## ACTR2 (Actin-related protein 2) in Canis lupus

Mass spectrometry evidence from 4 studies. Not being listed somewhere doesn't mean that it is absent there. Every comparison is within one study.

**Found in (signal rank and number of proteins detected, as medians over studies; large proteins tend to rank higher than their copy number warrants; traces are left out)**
* endothelial colony-forming cells; #280 of 7200 (1 study)
* MDCK cells (Canis lupus familiaris with Influenza A virus); #340 of 1300 (1 study)
* SI-6 cells (Canis lupus familiaris with Influenza A virus); #420 of 1300 (1 study)
* mammary tumor; #610 of 2000 (1 study)

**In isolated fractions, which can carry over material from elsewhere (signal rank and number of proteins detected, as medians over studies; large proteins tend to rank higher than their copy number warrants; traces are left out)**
* ileum, mucus; #270 of 3100 (1 study)
* duodenum, mucus; #280 of 3300 (1 study)
* jejunum, mucus; #300 of 3500 (1 study)
* distal colon, mucus; #320 of 3600 (1 study)
* proximal colon, mucus; #330 of 3200 (1 study)
* cecum, mucus; #360 of 2700 (1 study)